Canis lupus NUP205 (Nucleoporin 205)

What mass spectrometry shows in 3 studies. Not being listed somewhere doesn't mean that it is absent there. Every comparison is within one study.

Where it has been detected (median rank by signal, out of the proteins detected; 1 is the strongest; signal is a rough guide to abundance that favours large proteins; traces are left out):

* endothelial colony-forming cells | rank 2300 of 7200 (1 study)
* mammary tumor | rank 1400 of 2000 (1 study)

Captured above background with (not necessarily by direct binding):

* anti-GFP pull-downs from MDCK-C7 cells expressing tagged human claudins or GFP | claudin 10b pull-down vs GFP alone | 3x (n=4)
* anti-GFP pull-downs from MDCK-C7 cells expressing tagged human claudins or GFP | claudin 12 pull-down vs GFP alone | 2.3x (n=4)